Gallus gallus CPSF7 – Cleavage and polyadenylation specific factor 7 [A0A1D5PMR8]

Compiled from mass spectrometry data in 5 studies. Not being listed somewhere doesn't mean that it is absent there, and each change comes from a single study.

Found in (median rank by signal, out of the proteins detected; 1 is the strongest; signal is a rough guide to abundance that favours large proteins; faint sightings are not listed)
* chondrogenic micromass culture | no. 2400 of 5900 (1 study)
* bursa of Fabricius (Gallus gallus with Reticuloendotheliosis virus) | no. 2700 of 5600 (1 study)
* brain | no. 3400 of 6300 (1 study)
* midbrain | no. 3300 of 5800 (1 study)

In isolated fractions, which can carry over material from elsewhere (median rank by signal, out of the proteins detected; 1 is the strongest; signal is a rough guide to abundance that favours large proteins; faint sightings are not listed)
* DT40 cells, chromatin | no. 1700 of 5700 (1 study)